**Mus musculus Haus8 HAUS augmin-like complex subunit 8**

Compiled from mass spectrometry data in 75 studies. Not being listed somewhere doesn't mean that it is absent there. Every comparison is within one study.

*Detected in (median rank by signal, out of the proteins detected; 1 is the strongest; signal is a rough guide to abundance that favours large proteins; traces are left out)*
mini-oocytes [#1100 of 6000 (1 study)]
full-grown oocytes [#1500 of 3800 (2 studies, 1100 to 1900)]
Hepa 1-6 cells [#2200 of 7800 (1 study)]
spermatocytes [#2600 of 7000 (1 study)]
pluripotent stem cells [#2900 of 7000 (1 study)]
CGR8 cells [#2800 of 6000 (1 study)]
MII oocytes [#2800 of 5200 (2 studies, 2300 to 3300)]
oocytes [#2700 of 4700 (2 studies, 1800 to 3700)]
bone marrow-derived macrophages [#3700 of 7800 (3 studies, 3500 to 5600)]
embryonic stem cells [#3400 of 6400 (11 studies, middle half 3100 to 4100)]
late 2-cell embryo [#3100 of 5200 (2 studies, 2700 to 3400)]
lung adenocarcinoma cells [#3200 of 5500 (1 study)]
NIH-3T3 cells [#3500 of 6800 (2 studies, 3200 to 3900)]
spermatogonia [#3800 of 7300 (1 study)]
MH22a cells [#3700 of 6300 (1 study)]
E0771 cells [#3600 of 6000 (1 study)]
B16-F10 cells [#4100 of 7400 (1 study)]
posterior presomitic mesoderm [#4100 of 7400 (1 study)]
lymph node T cells [#4100 of 7000 (1 study)]
embryonic fibroblasts [#4100 of 6900 (10 studies, middle half 3500 to 5000)]
anterior presomitic mesoderm [#4300 of 7500 (1 study)]
IMG microglial cells [#4500 of 8100 (1 study)]
BV-2 cells [#4200 of 7100 (2 studies, 4100 to 4300)]
CD8+ T cells [#4400 of 7400 (4 studies, 4100 to 4900)]
T cells [#4400 of 7400 (1 study)]
round spermatids [#4300 of 7000 (1 study)]
blood progenitor cells [#4900 of 8300 (1 study)]
immortalized bone marrow-derived macrophages [#4300 of 6300 (1 study)]
somites [#4700 of 7500 (1 study)]
cytotoxic T cells [#4300 of 6300 (2 studies, 4200 to 4500)]
Th2 cells [#4800 of 7200 (1 study)]
bone marrow inflammatory monocytes [#4600 of 6700 (1 study)]
ML-1 cells [#4800 of 7100 (1 study)]
hepatoma cells [#5300 of 8600 (1 study)]
B cells [#5000 of 7500 (1 study)]
testis [#5500 of 8900 (2 studies, 4700 to 6300)]
CD4+ T cells [#5100 of 7400 (2 studies, 4800 to 5400)]
spleen [#5500 of 8300 (2 studies, 5200 to 5700)]
thymus [#5600 of 8000 (1 study)]

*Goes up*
wild-type Citrobacter rodentium infection vs uninfected, in intestinal epithelial cells isolated from the colon of mice: 1.6x (n=2)
ethanol vs untreated, in wild-type cells, in mouse kidney medullary (KM) cells: quantified only in WT EtOH (n=3)
CDAHFD vs regular chow, in liver of mice: 2x (n=6)
CGI-58 ASO vs control ASO, both on CDAHFD, in liver of mice fed a choline-deficient, L-amino acid-defined, high-fat diet: 1.5x (n=6)
hepatocyte GR knockout vs GFP control, fed at zeitgeber time 18, in liver of adult Nr3c1 fl/fl mice: 1.8x (n=6)
postnatal day 5 vs day 2, in oocytes isolated from mouse ovaries: 2.1x (n=6)

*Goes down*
blastocyst vs full-grown oocyte, in blastocysts from C57BL/6J female x PWK/PhJ male mice, cultured in vitro from 8-cell embryos vs full-grown oocytes of C57BL/6J female mice: quantified only in Full-grown oocyte (n=2)
CYLD-deficient vs wild-type, day 3 of reprogramming, in mouse embryonic fibroblasts and early iPSC colonies during reprogramming with Yamanaka factors: 1.7x (n=3)
72 h vs 0 h, in mouse embryonic stem cell-derived gastruloids: 1.5x (n=3)
Neisseria OMVs (50 µg/mL, 24 h) vs PBS, in mouse macrophages in culture: 1.6x (n=3)
LPS vs untreated, in ROSA control knockout cells, in RAW264.7-Dox-Cas9 mouse macrophage cells with Cas9 induced by doxycycline: 1.5x (n=3)

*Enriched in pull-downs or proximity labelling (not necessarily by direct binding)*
FLAG-Eif4a2 PTC pull-down vs empty FLAG vector, in anti-FLAG pull-downs from Eif4a2-knockout mouse embryonic stem cells: quantified only in Eif4a2 PTC (n=3)
biotin-labelled p300 proximity pull-down vs no-biotin control, in streptavidin pull-downs from mouse embryonic stem cells expressing a p300 proximity-labelling fusion: quantified only in Plus biotin (n=6)
biotin-labelled p300 proximity pull-down vs no-biotin control, in streptavidin pull-downs from mouse gastruloids expressing a p300 proximity-labelling fusion: 7.4x (n=3)

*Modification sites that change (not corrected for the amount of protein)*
S111 phosphorylation (Q99L00): Fgfr2 lacking exon 18 overexpression vs GFP, in mouse NMuMG mammary epithelial cells stably expressing the indicated construct: 1.5x lower (n=4)
S12 phosphorylation (Q99L00): p38a deletion (4-hydroxytamoxifen) vs ethanol vehicle, in mouse mammary tumour cells with a conditional p38a (Mapk14) allele, SILAC-labelled cultures, phosphopeptide-enriched: 25x higher (n=7)
Y38 phosphotyrosine (Q99L00): Fgfr2 lacking exon 18 vs full-length Fgfr2, in mouse NMuMG mammary epithelial cells stably expressing the indicated construct: 4.4x lower (n=3)